# Oryza sativa Os12g0104800 Clathrin heavy chain 2

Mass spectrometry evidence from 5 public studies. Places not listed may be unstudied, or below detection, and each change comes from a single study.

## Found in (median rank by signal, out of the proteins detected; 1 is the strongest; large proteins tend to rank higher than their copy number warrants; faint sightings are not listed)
cultured cells — #10 of 1900 (1 study)
leaf — #99 of 6200 (3 studies, 92 to 610)
leaf (Oryza sativa with Magnaporthe oryzae) — #88 of 2300 (1 study)

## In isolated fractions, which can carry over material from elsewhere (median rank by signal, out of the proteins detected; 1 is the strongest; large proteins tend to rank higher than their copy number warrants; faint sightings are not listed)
chloroplasts, membranes — #130 of 440 (1 study)